## ARG8 (Acetylornithine aminotransferase, mitochondrial), Saccharomyces cerevisiae

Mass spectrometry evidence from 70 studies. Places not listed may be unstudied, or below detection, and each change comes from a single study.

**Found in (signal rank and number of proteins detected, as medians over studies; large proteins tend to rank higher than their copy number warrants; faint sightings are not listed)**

  cultured cells — no. 740 of 3200 (62 studies, middle half 450 to 1400)
  meiotic cells — no. 850 of 2600 (1 study)

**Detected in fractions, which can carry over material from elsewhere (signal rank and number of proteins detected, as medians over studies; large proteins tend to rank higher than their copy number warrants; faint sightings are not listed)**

  cultured cells, 3,000 g pellet — no. 160 of 3900 (1 study)
  cultured cells, 1,000 g pellet — no. 170 of 3900 (1 study)
  cultured cells, mitochondria — no. 290 of 2800 (3 studies, 240 to 440)
  cultured cells, 6,000 g pellet — no. 370 of 4000 (1 study)
  cultured cells, soluble fraction — no. 520 of 2200 (2 studies, 460 to 580)

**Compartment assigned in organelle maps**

  mitochondrion — yeast cells

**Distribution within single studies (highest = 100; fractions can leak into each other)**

  fractions of cultured cells: whole 100, crude membranes 13, carbonate-washed membranes 4, ER membranes, Rtn1 immunoisolation 3
  fractions of cultured cells: 3,000 g pellet 100, 1,000 g pellet 93, 6,000 g pellet 28, 12,000 g pellet 1, down to cytosol 1

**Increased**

  37 °C for 30 min then recovery at 25 °C vs 25 °C, in soluble fraction of Saccharomyces cerevisiae cultures: 2.7× (n=3)
  42 °C for 30 min then recovery at 25 °C vs 25 °C, in soluble fraction of Saccharomyces cerevisiae cultures: 7.2× (n=3)
  tryptophan-lacking vs tryptophan-containing medium, both in hydroxyurea, in ymr1∆ inp53∆ mutant Saccharomyces cerevisiae cells: 7.3× (n=3)
  42 °C for 60 min vs 25 °C, Hsf1-depleted Msn2/4-deleted cells, in Saccharomyces cerevisiae cells: 1.6× (n=3)
  prior heat shock vs no heat shock, 1 h glucose starvation, in haploid Saccharomyces cerevisiae cells grown in SCD medium: 1.8× (n=4)

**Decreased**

  tunicamycin (4 h) vs untreated, in wild-type Saccharomyces cerevisiae cells grown in SCD medium: 2.1× (n=4)
  tunicamycin (4 h) vs untreated, in rpn4 deletion cells, in wild-type Saccharomyces cerevisiae cells grown in SCD medium: 1.6× (n=4)
  nitrogen limitation (C/N 30) vs carbon limitation, in Saccharomyces cerevisiae chemostat cultures at dilution rate 0.2 per hour: 1.5× (n=2)
  nitrogen limitation (C/N 50) vs carbon limitation, in Saccharomyces cerevisiae chemostat cultures at dilution rate 0.2 per hour: 1.4× (n=2)
  NatB catalytic subunit (naa20) knockout vs wild type, both in synthetic complete medium at 30 °C, in BY4741 yeast cells: 3× (n=4)
  two-compartment scale-down system with glucose gradients vs single well-mixed chemostat, in glucose-limited chemostat cultures of Saccharomyces cerevisiae CEN.PK113-7D: 1.5× (n=18)
  12 °C vs 30 °C, in Saccharomyces cerevisiae bioethanol strain Ethanol Red grown in anaerobic glucose-limited chemostats: 5.6× (n=3)
  spe1 deletion vs wild type, both under 6 h nitrogen starvation, in Saccharomyces cerevisiae BY4741 yeast cells: 2× (n=4)
  8 mM DTT (2 h) vs untreated, in whole-cell homogenate of Saccharomyces cerevisiae (strain SSY122) cells grown in SCD medium: 1.7× (n=3)
  2 ug/ml tunicamycin (3 h) vs untreated, in whole-cell homogenate of Saccharomyces cerevisiae (strain SSY122) cells grown in SCD medium: 1.7× (n=3)
  ethanol vs glucose as carbon source, wild type, in Saccharomyces cerevisiae cells: 3.3× (n=4)

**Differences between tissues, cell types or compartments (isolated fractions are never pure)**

  Elo3-isolated ER membranes vs whole cell lysate, in Saccharomyces cerevisiae cells expressing Elo3 bait grown in SCD complete medium: 4.7× lower (n=3)
  Rtn1-isolated ER membranes vs whole cell lysate, in Saccharomyces cerevisiae cells expressing Rtn1 bait grown in SCD complete medium: 4.2× lower (n=3)